SOD2, Superoxide dismutase [Mn], mitochondrial in Homo sapiens [P04179] (entries 1 to 268 of 1341)

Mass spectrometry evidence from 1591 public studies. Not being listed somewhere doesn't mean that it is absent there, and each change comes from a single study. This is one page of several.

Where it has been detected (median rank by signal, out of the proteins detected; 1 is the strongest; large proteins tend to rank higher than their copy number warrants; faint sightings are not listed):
pericytes (Homo sapiens with Severe acute respiratory syndrome coronavirus 2)	#4 of 6500 (1 study)
pericytes (Homo sapiens with Human immunodeficiency virus 1 with Severe acute respiratory syndrome coronavirus 2)	#4 of 6500 (1 study)
valve interstitial cells	#14 of 7600 (1 study)
pericytes	#14 of 6500 (1 study)
DKFZ-BT66 cells	#19 of 5700 (1 study)
hepatocyte spheroids	#18 of 3200 (3 studies, 4 to 62)
microglia	#28 of 7200 (1 study)
astrocytes (Homo sapiens with Human immunodeficiency virus 1 with Severe acute respiratory syndrome coronavirus 2)	#25 of 5600 (1 study)
astrocytes (Homo sapiens with Severe acute respiratory syndrome coronavirus 2)	#28 of 5600 (1 study)
monocytes (Homo sapiens with Zika virus)	#27 of 2800 (1 study)
HepaRG cells	#28 of 2200 (3 studies, 13 to 31)
H226 cells	#37 of 3100 (1 study)
liver spheroids	#42 of 3700 (2 studies, 8 to 76)
hepatic stellate cells	#58 of 6400 (1 study)
cartilage chondrocytes	#41 of 3100 (1 study)
liver metastasis	#62 of 7000 (1 study)
glioblastoma tumor	#42 of 3100 (1 study)
BT-549 cells	#63 of 5900 (4 studies, 17 to 930)
fibroblasts (Homo sapiens with Human betaherpesvirus 5)	#69 of 6900 (1 study)
circulating osteoprogenitor cells	#46 of 2900 (1 study)
RMG-1 cells	#47 of 2500 (1 study)
primary hepatocytes	#67 of 4900 (3 studies, 33 to 68)
right ventricle myocardium	#51 of 2600 (1 study)
interventricular septum	#77 of 5400 (1 study)
monocyte-derived macrophages	#63 of 3400 (11 studies, middle half 19 to 130)
2-cell embryo	#89 of 6100 (1 study)
blastocyst	#88 of 5800 (1 study)
HCC1937 cells	#81 of 4100 (1 study)
MDA-MB-415 cells	#81 of 4000 (1 study)
tumor pericytes	#100 of 5600 (1 study)
bone marrow leukemic blasts	#65 of 2200 (1 study)
kidney tubular epithelial cells	#140 of 9200 (1 study)
mature monocyte-derived dendritic cells (Homo sapiens with human herpesvirus 1)	#87 of 3800 (1 study)
HCC827 cells	#96 of 4500 (2 studies, 25 to 170)
monocyte-derived mature dendritic cells (Homo sapiens with Human alphaherpesvirus 1)	#89 of 3900 (1 study)
mature monocyte-derived dendritic cells	#88 of 3800 (1 study)
low-grade serous ovarian carcinoma cell lines	#110 of 5500 (1 study)
hepatocytes	#86 of 3500 (7 studies, 62 to 180)
monocyte-derived mature dendritic cells (Homo sapiens with Human alphaherpesvirus 2)	#92 of 3900 (1 study)
iPSC-derived macrophages	#100 of 4500 (4 studies, 31 to 160)
occipital artery	#97 of 4200 (1 study)
hepatocyte-like cells	#86 of 3300 (1 study)
HepAD38 cells	#100 of 4400 (1 study)
skin tumor	#120 of 6500 (1 study)
soleus muscle	#110 of 4700 (2 studies, 88 to 120)
articular chondrocytes	#99 of 4000 (2 studies, 69 to 130)
PNT1A cells	#120 of 5300 (1 study)
mature monocyte-derived dendritic cells (Homo sapiens with human herpesvirus 2)	#98 of 3800 (1 study)
cholangiocytes	#140 of 7500 (1 study)
right atrial appendage	#100 of 3900 (1 study)
monocyte-derived mature dendritic cells	#100 of 3900 (1 study)
dorsolateral prefrontal cortex	#86 of 2800 (1 study)
left ventricle	#120 of 5000 (5 studies, 60 to 460)
H1944 cells	#85 of 2700 (1 study)
Huh7 cells (Homo sapiens with MERS coronavirus)	#140 of 6900 (1 study)
platelets	#94 of 3100 (7 studies, 76 to 600)
coronary artery smooth muscle cells	#100 of 3600 (2 studies, 64 to 140)
cardiac organoids	#120 of 5200 (2 studies, 73 to 180)
proximal tubular epithelial cells	#140 of 6400 (1 study)
OKF6/TERT1 cells	#110 of 4100 (1 study)
head and neck squamous cell carcinoma tumor	#170 of 9200 (1 study)
gingival epithelial cells	#59 of 1100 (1 study)
germinal vesicle oocytes	#140 of 6000 (1 study)
MDA-MB-436 cells	#72 of 1600 (1 study)
OV231 cells	#160 of 7200 (1 study)
gastric tumor tissue	#73 of 1500 (1 study)
mobilized peripheral blood CD34+ cells	#170 of 8300 (1 study)
myocardium	#100 of 2800 (1 study)
Hep3B2.1-7 cells	#160 of 6600 (1 study)
dermal interstitial fluid	#70 of 1300 (1 study)
brown adipocytes	#110 of 3100 (1 study)
left ventricle myocardium	#100 of 2700 (3 studies, 80 to 130)
Caki-1 cells	#82 of 1700 (2 studies, 63 to 100)
endometrial organoids	#65 of 1100 (1 study)
HFF-1 cells (Homo sapiens with Monkeypox virus)	#110 of 3000 (1 study)
iPSC-derived microglia	#150 of 4800 (4 studies, 48 to 780)
synovial fibroblasts	#100 of 2200 (3 studies, 96 to 500)
liver	#150 of 4700 (21 studies, middle half 140 to 180)
cerebellar cortex	#86 of 1500 (1 study)
DAOY cells	#170 of 5900 (2 studies, 100 to 250)
high-grade glioma	#140 of 3500 (2 studies, 130 to 150)
PEO1 cells	#190 of 6300 (1 study)
temporal artery	#160 of 4200 (1 study)
skeletal muscle myotubes	#140 of 3400 (2 studies, 41 to 250)
SK-N-SH cells (Homo sapiens with Severe acute respiratory syndrome coronavirus 2)	#170 of 4600 (1 study)
lung tumor	#170 of 4700 (5 studies, 130 to 290)
HFF-1 cells (Homo sapiens with Human betaherpesvirus 5)	#180 of 5100 (1 study)
liver microtissues	#93 of 1300 (1 study)
U-87 MG cells	#190 of 5200 (4 studies, 120 to 340)
cerebellum	#160 of 3700 (5 studies, 65 to 2200)
HCA2 fibroblasts	#120 of 2000 (1 study)
cultured adipocytes	#200 of 6000 (1 study)
amygdala	#110 of 1700 (1 study)
HGEK-16 gingival keratinocytes (Homo sapiens with Aggregatibacter aphrophilus)	#150 of 3300 (1 study)
ovarian carcinoma	#180 of 4400 (1 study)
type 1 skeletal muscle fibers	#120 of 1900 (1 study)
kidney	#140 of 2700 (10 studies, middle half 90 to 220)
glioblastoma	#160 of 3400 (8 studies, middle half 96 to 600)
heart	#140 of 2400 (6 studies, 75 to 670)
colon goblet cells	#230 of 6800 (1 study)
cytotrophoblast progenitor cells	#150 of 2900 (1 study)
pancreatic tumor	#140 of 2600 (3 studies, 140 to 330)
endometrial stromal cells	#100 of 1300 (1 study)
muscle-tendon tissue	#160 of 3000 (1 study)
exocrine pancreas parenchyma	#150 of 2500 (1 study)
cerebral cortex	#220 of 5500 (5 studies, 160 to 430)
granulosa cells	#190 of 4000 (4 studies, 38 to 370)
retina	#200 of 4100 (2 studies)
tumor-associated macrophages	#210 of 4700 (2 studies, 120 to 300)
exocrine pancreas	#240 of 5800 (2 studies, 120 to 360)
sensorimotor cortex	#180 of 3200 (1 study)
cardiac microtissue	#180 of 3300 (1 study)
heart left ventricle	#180 of 3100 (5 studies, 68 to 200)
colon submucosa/wall	#170 of 3000 (1 study)
iPSC-derived dopaminergic neurons	#300 of 8800 (1 study)
HGEK-16 gingival keratinocytes (Homo sapiens with Aggregatibacter actinomycetemcomitans)	#180 of 3300 (1 study)
WI-38 cells	#160 of 2500 (1 study)
dermal fibroblasts	#240 of 5300 (10 studies, middle half 78 to 660)
brain	#220 of 4300 (6 studies, 110 to 1000)
frontal cortex	#200 of 3500 (6 studies, 73 to 1500)
Tig120 fibroblasts	#190 of 3500 (1 study)
colorectal tumor	#210 of 4000 (5 studies, 150 to 280)
type 2 skeletal muscle fibers	#140 of 1900 (1 study)
white blood cells	#150 of 2100 (2 studies, 140 to 160)
pancreatic islets	#230 of 4700 (3 studies, 140 to 620)
kidney cortex	#190 of 3100 (3 studies, 150 to 310)
subcutaneous adipose tissue	#190 of 3100 (4 studies, 110 to 380)
SUM159PT cells	#260 of 5600 (6 studies, 40 to 830)
vertebral bone marrow	#97 of 760 (1 study)
abdominal aorta	#86 of 600 (1 study)
HepG2 cells	#270 of 5800 (21 studies, middle half 140 to 680)
MEG-01 cells	#300 of 7300 (2 studies, 82 to 520)
craniopharyngioma	#210 of 3600 (1 study)
C3A cells	#210 of 3400 (1 study)
dentate gyrus	#250 of 4900 (1 study)
skeletal muscle	#160 of 2100 (17 studies, middle half 140 to 280)
myospheres	#180 of 2500 (1 study)
retinal pigment epithelium	#300 of 7100 (1 study)
leukemic stem/progenitor cells	#320 of 7800 (1 study)
KM12SM cells	#300 of 6700 (1 study)
articular cartilage	#230 of 3800 (2 studies, 88 to 360)
Huh7 cells (Homo sapiens with SARS coronavirus)	#290 of 6500 (1 study)
KM12C cells	#300 of 6800 (1 study)
gastric tumor stroma	#150 of 1500 (1 study)
2102Ep cells	#210 of 3200 (1 study)
cancer-associated fibroblasts	#310 of 6700 (2 studies, 160 to 470)
SU.86.86 cells	#340 of 7900 (1 study)
lung adenocarcinoma	#270 of 4800 (2 studies, 190 to 350)
HBLAK cells	#190 of 2400 (1 study)
Calu-3 cells	#330 of 7400 (2 studies, 280 to 390)
peripheral blood AML blasts	#290 of 5500 (1 study)
middle temporal gyrus	#220 of 3200 (1 study)
motor cortex	#220 of 3000 (1 study)
premotor cortex	#240 of 3700 (1 study)
CuFi-5 cells	#240 of 3700 (1 study)
nasal epithelium ALI culture (Homo sapiens with Severe acute respiratory syndrome coronavirus 2)	#260 of 4300 (1 study)
skin organoid epidermis	#340 of 7100 (1 study)
bronchial epithelial cells (Homo sapiens with Severe acute respiratory syndrome-related coronavirus)	#300 of 5400 (1 study)
bronchial epithelial cells (Homo sapiens with Severe acute respiratory syndrome coronavirus 2)	#300 of 5400 (1 study)
cardiac fibroblasts	#230 of 3200 (2 studies, 140 to 320)
HK-2 cells (Homo sapiens with Severe acute respiratory syndrome coronavirus 2)	#270 of 4300 (1 study)
RCC4 cells	#330 of 6300 (1 study)
maternal-fetal contact region	#140 of 1200 (1 study)
metastatic pancreatic ductal adenocarcinoma tumor	#350 of 7000 (1 study)
vertebra bone marrow	#310 of 5400 (1 study)
skull	#270 of 4200 (2 studies, 190 to 360)
jejunal enterocytes	#330 of 6200 (1 study)
Purkinje cells	#250 of 3400 (1 study)
iPSC-derived midbrain dopaminergic neurons	#350 of 6800 (2 studies, 320 to 380)
pancreatic tumor epithelium	#240 of 3200 (1 study)
carotid atherosclerotic plaque	#240 of 3000 (2 studies, 210 to 260)
femoral artery	#260 of 3600 (1 study)
substantia nigra	#250 of 3200 (4 studies, 130 to 510)
pancreatic tumor stroma	#190 of 1900 (1 study)
feces (microbial community with Homo sapiens)	#180 of 1600 (1 study)
liver endothelial cells	#410 of 8400 (1 study)
nasal epithelium ALI culture	#290 of 4300 (1 study)
skeletal muscle fibers	#210 of 2200 (7 studies, 66 to 480)
choroid plexus organoids	#370 of 6300 (1 study)
hippocampal graft (Homo sapiens with Mus musculus)	#400 of 7600 (1 study)
HD-MB03 cells	#310 of 4300 (2 studies, 210 to 400)
carotid artery	#170 of 1300 (2 studies, 100 to 230)
MCF10A cells	#270 of 3400 (11 studies, middle half 70 to 650)
thyroid gland	#300 of 4000 (3 studies, 220 to 420)
adrenal gland	#370 of 6300 (3 studies, 21 to 1200)
CD4+CCR6+ T cells	#330 of 5000 (1 study)
mammary xenograft tumor (Homo sapiens with Mus musculus)	#420 of 8100 (1 study)
prefrontal cortex	#190 of 1600 (3 studies, 120 to 560)
meningioma	#220 of 2100 (1 study)
neural retina	#140 of 810 (1 study)
bone marrow stromal stem cells	#290 of 3700 (1 study)
iPSC-derived myoblasts	#360 of 5700 (1 study)
NUGC-4 cells	#230 of 2300 (1 study)
sonicate fluid	#210 of 1900 (2 studies, 190 to 230)
T-ALL cells	#420 of 7500 (1 study)
kidney tubulointerstitium	#400 of 6800 (1 study)
left atrial appendage	#230 of 2200 (1 study)
HGEK-16 gingival keratinocytes (Homo sapiens with Aggregatibacter aphrophilus with Aggregatibacter actinomycetemcomitans)	#280 of 3300 (1 study)
hepatic progenitor cells	#280 of 3400 (1 study)
pelvis	#360 of 5400 (1 study)
adrenal medulla	#240 of 2400 (1 study)
meninges	#260 of 2800 (2 studies, 200 to 310)
ocular surface	#200 of 1600 (1 study)
brain parenchyma	#120 of 570 (1 study)
palmar fascia	#63 of 160 (1 study)
IMR-90 cells	#430 of 7500 (1 study)
SW1710 cells	#250 of 2500 (1 study)
hippocampus	#320 of 4100 (3 studies, 130 to 340)
AML cells	#380 of 5800 (4 studies, 120 to 930)
testicular peritubular cells	#260 of 2600 (2 studies, 160 to 350)
rectal cancer	#320 of 4000 (1 study)
arterial media	#130 of 670 (1 study)
adipocytes	#310 of 3700 (2 studies, 210 to 410)
CD34+ hematopoietic stem/progenitor cells	#420 of 7000 (1 study)
epiretinal membrane	#170 of 1200 (1 study)
lung alveoli	#210 of 1700 (1 study)
KG-1 cells	#400 of 6000 (1 study)
pancreatic stroma	#230 of 2000 (1 study)
blood neutrophils	#310 of 3500 (10 studies, middle half 220 to 410)
vertebra	#390 of 5700 (1 study)
visceral adipose tissue	#250 of 2300 (3 studies, 170 to 490)
lung	#300 of 3100 (9 studies, middle half 220 to 780)
THP-1 macrophages	#340 of 4000 (10 studies, middle half 150 to 500)
inner foreskin	#130 of 580 (1 study)
mural thrombus	#230 of 1700 (1 study)
CD34+ bone marrow cells	#350 of 4100 (1 study)
colon mucosa	#340 of 3700 (4 studies, 300 to 390)
podocytes	#290 of 2700 (2 studies, 85 to 490)
Calu-3 cells (Homo sapiens with Severe acute respiratory syndrome coronavirus 2)	#480 of 7400 (4 studies, 360 to 1500)
gingiva	#210 of 1400 (1 study)
1411H cells	#260 of 2100 (1 study)
feces	#140 of 610 (1 study)
Huh1 cells	#450 of 5900 (2 studies, 440 to 450)
A549-ACE2 cells (Homo sapiens with Severe acute respiratory syndrome-related coronavirus)	#440 of 5700 (1 study)
nasal mucosa	#290 of 2400 (2 studies, 210 to 370)
bile duct	#310 of 2800 (2 studies, 80 to 540)
iPSC-derived cardiomyocytes	#460 of 6000 (7 studies, 210 to 1800)
OV81.2 cells	#500 of 7200 (1 study)
peripheral blood mononuclear cells	#460 of 5900 (5 studies, 260 to 830)
peripheral blood leukemia cells	#450 of 5600 (3 studies, 320 to 480)
organotypic epidermis	#490 of 6700 (1 study)
intracellular in epithelial cells (Pseudomonas aeruginosa with Homo sapiens)	#390 of 4200 (1 study)
gastric tumor tissue immune cells	#240 of 1600 (1 study)
AMO-1 cells	#440 of 5300 (1 study)
HUVEC-CS cells	#460 of 5900 (1 study)
colon	#360 of 3500 (8 studies, middle half 290 to 480)
trophectoderm stem cells	#330 of 3000 (1 study)
tumor	#480 of 6200 (1 study)
bone marrow	#380 of 3800 (2 studies, 270 to 490)
SNU-423 cells	#500 of 6600 (1 study)
LP-1 cells	#550 of 8100 (1 study)
chronic lymphocytic leukemia cells	#380 of 3800 (3 studies, 310 to 930)
iPSC-derived retinal pigment epithelium	#540 of 7600 (1 study)
HFF-1 cells	#420 of 4700 (4 studies, 140 to 1400)
ovarian tumor	#530 of 7300 (3 studies, 170 to 940)
transplanted colon organoids	#430 of 4700 (1 study)
thrombus	#270 of 1800 (2 studies, 230 to 310)
melanoma	#540 of 7300 (3 studies, 500 to 2500)
KG-1a cells	#490 of 6000 (1 study)
HPNE cells	#450 of 4900 (1 study)
dermis	#320 of 2500 (2 studies, 180 to 460)
lymph node perfusate	#250 of 1500 (1 study)
pheochromocytoma cells	#390 of 3600 (1 study)
macrophages	#390 of 3600 (2 studies, 21 to 760)
mature scar	#240 of 1400 (1 study)
NCI-H929 cells	#600 of 8500 (1 study)
cartilage	#160 of 620 (1 study)
brain capillary	#130 of 390 (1 study)